PE P-34:4

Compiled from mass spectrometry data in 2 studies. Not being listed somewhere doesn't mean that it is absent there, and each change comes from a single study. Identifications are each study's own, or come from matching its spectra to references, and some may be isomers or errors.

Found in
• blood plasma (Homo sapiens)  2 studies
• umbilical cord blood plasma (Homo sapiens)  1 study
• cord blood plasma (Homo sapiens)  1 study

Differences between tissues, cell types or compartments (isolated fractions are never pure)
• cord blood vs first trimester maternal plasma — Homo sapiens — 3.2× lower (n=44)